**YEF3 – Elongation factor 3A in Saccharomyces cerevisiae**

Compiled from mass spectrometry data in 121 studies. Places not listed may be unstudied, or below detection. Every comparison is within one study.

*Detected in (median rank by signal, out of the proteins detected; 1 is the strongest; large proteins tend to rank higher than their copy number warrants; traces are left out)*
cultured cells — #28 of 2600 (99 studies, middle half 14 to 68)
meiotic cells — #48 of 2600 (1 study)
colonies — #88 of 2500 (1 study)
yeast bread (Triticum aestivum with Saccharomyces cerevisiae) — #190 of 1400 (1 study)

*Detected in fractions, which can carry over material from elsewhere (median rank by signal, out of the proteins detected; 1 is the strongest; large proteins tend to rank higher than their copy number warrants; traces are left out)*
cultured cells, crude membranes — #6 of 3500 (1 study)
cultured cells, carbonate-washed membranes — #12 of 2900 (1 study)
cultured cells, chromatin — #18 of 4300 (2 studies, 9 to 26)
cultured cells, soluble fraction — #16 of 2200 (4 studies, 11 to 92)
cultured cells, insoluble fraction — #18 of 3000 (2 studies, 8 to 29)
cultured cells, cytosol — #22 of 2600 (1 study)
cultured cells, 6,000 g pellet — #29 of 4000 (1 study)
cultured cells, 12,000 g pellet — #31 of 3600 (1 study)
cultured cells, pellet fraction (high molecular weight complexes) — #17 of 830 (1 study)
cultured cells, 24,000 g pellet — #41 of 3400 (1 study)
cultured cells, 3,000 g pellet — #53 of 3900 (1 study)
cultured cells, nucleus — #56 of 3400 (2 studies, 8 to 100)
cultured cells, ribosomes — #43 of 1900 (1 study)
cultured cells, 78,000 g pellet — #60 of 2800 (1 study)
cultured cells, size-exclusion fraction 6 (high molecular weight) — #28 of 580 (1 study)
cultured cells, 1,000 g pellet — #75 of 3900 (1 study)
cultured cells, size-exclusion fraction 5 (high molecular weight) — #30 of 610 (1 study)
cultured cells, monosome fraction F1 — #39 of 1000 (1 study)
cultured cells, ER membranes, Rtn1 immunoisolation — #63 of 2300 (1 study)
cultured cells, polysome fraction F4 — #40 of 810 (1 study)
cultured cells, polysome fraction F2 (disomes) — #45 of 920 (1 study)
cultured cells, heavy polysome fraction F5 — #41 of 680 (1 study)
cultured cells, polysome fraction F3 — #47 of 840 (1 study)
cultured cells, ER membranes, Elo3 immunoisolation — #87 of 2100 (1 study)
cultured cells, vacuoles — #190 of 1600 (4 studies, 120 to 230)
cultured cells, mitochondria — #330 of 2800 (4 studies, 17 to 680)
cultured cells, vacuolar membrane — #390 of 2600 (1 study)

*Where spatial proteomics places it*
cytosol — yeast cells

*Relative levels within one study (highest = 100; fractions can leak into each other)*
fractions of cultured cells: 78,000 g pellet 100, cytosol 62, 24,000 g pellet 52, 12,000 g pellet 34, down to 1,000 g pellet 26

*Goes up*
12 °C vs 30 °C — Saccharomyces cerevisiae bioethanol strain Ethanol Red grown in anaerobic glucose-limited chemostats — 2.3× (n=3)
42 °C for 30 min vs 25 °C, Hsf1-depleted Msn2/4-deleted cells — Saccharomyces cerevisiae anchor-away strain cells — 2.2× (n=3)
Hsf1 depletion with Msn2/Msn4 deletion vs control strain, at 42 °C for 30 min — Saccharomyces cerevisiae anchor-away strain cells — 1.7× (n=3)
0.45 mM H2O2 (15 min) vs untreated, monosome fraction — sucrose gradient fractions of formaldehyde-crosslinked cytoplasmic extracts from Saccharomyces cerevisiae BY4741 cells — 2.8× (n=4)
10 mM 3-AT (15 min) vs untreated, monosome fraction — sucrose gradient fractions of formaldehyde-crosslinked cytoplasmic extracts from Saccharomyces cerevisiae BY4741 cells — 2.7× (n=4)
30 min recovery vs YPE growth, wild type — Saccharomyces cerevisiae cells — 1.7× (n=3)
2 h recovery vs YPE growth, wild type — Saccharomyces cerevisiae cells — 3.2× (n=3)
spe1 deletion vs wild type, both under 6 h nitrogen starvation — Saccharomyces cerevisiae BY4741 yeast cells — 1.5× (n=4)
atg13 deletion vs wild type, both under nitrogen starvation — Saccharomyces cerevisiae W303-derived yeast cells — 1.5× (n=3)
atg13 pho81 double deletion vs wild type, both under nitrogen starvation — Saccharomyces cerevisiae W303-derived yeast cells — 1.5× (n=3)

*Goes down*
stationary phase vs logarithmic phase, both in YPD medium — Saccharomyces cerevisiae cells — 2.1× (n=2)
tunicamycin (4 h) vs untreated — wild-type Saccharomyces cerevisiae cells grown in SCD medium — 1.8× (n=4)
46 °C for 10 min vs 25 °C — soluble fraction of Saccharomyces cerevisiae cultures — 2.3× (n=3)
46 °C for 30 min vs 25 °C — soluble fraction of Saccharomyces cerevisiae cultures — 13× (n=3)
ups1Δ vs wild type — Saccharomyces cerevisiae cells grown in synthetic complete glucose medium — 1.9× (n=4)
Hsf1 depletion with Msn2/Msn4 deletion vs wild type, at 42 °C for 60 min — Saccharomyces cerevisiae cells — 2.2× (n=3)
5 h vs 0 h in sporulation medium — diploid SK1 budding yeast cells — 1.6× (n=3)
10 h vs 0 h in sporulation medium — diploid SK1 budding yeast cells — 2.3× (n=3)
4 h at 37 °C vs 25 °C, wild type — BY4741 yeast cells grown in glycerol medium — 2.6× (n=4)
H2O2 (0.4 mM, 1 h) vs unstressed, eIF4G1-only strain — Saccharomyces cerevisiae homogenic eIF4G1-only strain cells grown in SCD medium — 1.6× (n=4)
41°C for 4 h vs 25°C, in wild-type — Saccharomyces cerevisiae BY4741 cells grown in YPD — 1.5× (n=3)
8 mM DTT (2 h) vs untreated — whole-cell homogenate of Saccharomyces cerevisiae (strain SSY122) cells grown in SCD medium — 1.6× (n=3)
2 ug/ml tunicamycin (3 h) vs untreated — whole-cell homogenate of Saccharomyces cerevisiae (strain SSY122) cells grown in SCD medium — 1.7× (n=3)
ethanol vs glucose as carbon source, wild type — Saccharomyces cerevisiae cells — 2.5× (n=4)
oleate vs glucose as carbon source — whole cells of Saccharomyces cerevisiae strain BY4741 — 1.7× (n=4)

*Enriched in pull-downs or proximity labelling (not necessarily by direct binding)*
V5-Pdr3 pull-down vs untagged control, both under import stress — anti-V5 pull-downs of V5-Pdr3 from W303 yeast cells vs anti-V5 pull-downs from W303 yeast cells (no V5 tag control) — 2.1× (n=2)
Phb2-FLAG pull-down vs untagged wild-type control, LDS elution — anti-FLAG pull-downs from lysed mitochondria of Saccharomyces cerevisiae — 6× (n=3)

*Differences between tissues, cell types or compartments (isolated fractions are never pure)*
pellet vs supernatant fraction, unstressed — high-speed sedimentation fractions of cross-linked lysate of Saccharomyces cerevisiae cells expressing Myc-tagged Tpk3 — 1.9× lower (n=3)

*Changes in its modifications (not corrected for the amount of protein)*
S1015 phosphorylation (P16521): nitrogen starvation vs exponential growth, wild type — Saccharomyces cerevisiae wild-type cells grown in synthetic dextrose complete medium — 1.5× lower (n=6)
S1015 phosphorylation (P16521): starvation vs exponential growth — Saccharomyces cerevisiae BY4741 cells — 8.5× higher (n=2)
S1039 phosphorylation (P16521): nocodazole mitotic arrest (90 min) vs early S-phase (30 min) after release from G1 — W303 Saccharomyces cerevisiae cells synchronized in G1 with alpha factor and released — 1.4× lower (n=3)
S1039 phosphorylation (P16521): heat shock vs exponential growth, both untreated — Saccharomyces cerevisiae cells grown in SD medium — 3.8× higher (n=3)
S1039 phosphorylation (P16521): starvation vs exponential growth — Saccharomyces cerevisiae BY4741 cells — 2× higher (n=2)
S1040 phosphorylation (P16521): nocodazole mitotic arrest (90 min) vs early S-phase (30 min) after release from G1 — W303 Saccharomyces cerevisiae cells synchronized in G1 with alpha factor and released — 1.5× lower (n=3)
S1040 phosphorylation (P16521): 8 days of starvation vs exponential growth, both untreated — Saccharomyces cerevisiae cells grown in SD medium — 3.8× higher (n=3)
S1040 phosphorylation (P16521): heat shock vs exponential growth, both untreated — Saccharomyces cerevisiae cells grown in SD medium — 3.6× higher (n=3)
S1040 phosphorylation (P16521): starvation vs exponential growth — Saccharomyces cerevisiae BY4741 cells — 2.6× higher (n=2)
S266 phosphorylation (P16521): heat shock vs exponential growth, both untreated — Saccharomyces cerevisiae cells grown in SD medium — quantified only in heat shock untreated (n=3)
S642 phosphorylation (P16521): 8 days of starvation vs exponential growth, both untreated — Saccharomyces cerevisiae cells grown in SD medium — quantified only in day 8 untreated (n=3)
S642 phosphorylation (P16521): heat shock vs exponential growth, both untreated — Saccharomyces cerevisiae cells grown in SD medium — quantified only in heat shock untreated (n=3)
S642 phosphorylation (P16521): starvation vs exponential growth — Saccharomyces cerevisiae BY4741 cells — 1.9× higher (n=2)
S7 phosphorylation (P16521): nitrogen starvation vs exponential growth, wild type — Saccharomyces cerevisiae wild-type cells grown in synthetic dextrose complete medium — 1.7× lower (n=6)
T198 and/or T200 phosphorylation (P16521): nitrogen starvation vs exponential growth, wild type — Saccharomyces cerevisiae wild-type cells grown in synthetic dextrose complete medium — 4.1× higher (n=6)
T972 phosphorylation (P16521): PKA inhibitor vs untreated, under heat shock — Saccharomyces cerevisiae cells grown in SD medium — 2.8× lower (n=3)
T972 phosphorylation (P16521): 8 days of starvation vs exponential growth, both untreated — Saccharomyces cerevisiae cells grown in SD medium — 1.9× higher (n=3)
T972 phosphorylation (P16521): heat shock vs exponential growth, both untreated — Saccharomyces cerevisiae cells grown in SD medium — 27× higher (n=3)